# VDAC1 Voltage-dependent anion-selective channel protein 1, Equus caballus

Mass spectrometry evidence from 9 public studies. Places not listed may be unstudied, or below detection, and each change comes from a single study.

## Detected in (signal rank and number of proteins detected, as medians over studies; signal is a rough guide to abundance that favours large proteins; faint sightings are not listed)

- right ventricle	no. 88 of 4600 (1 study)
- left atrium	no. 75 of 3100 (3 studies, 61 to 110)
- left ventricle	no. 86 of 3600 (2 studies, 69 to 100)
- right atrium	no. 110 of 3900 (2 studies, 87 to 140)
- yolk sac fluid	no. 120 of 660 (1 study)
- myofibroblasts	no. 280 of 3200 (1 study)
- common digital extensor tendon	no. 320 of 3800 (1 study)
- superficial digital flexor tendon	no. 390 of 4600 (1 study)
- dental pulp	no. 180 of 880 (1 study)
- deep digital flexor tendon	no. 390 of 3900 (1 study)
- articular cartilage	no. 640 of 3000 (1 study)
- endometrium	no. 670 of 2000 (1 study)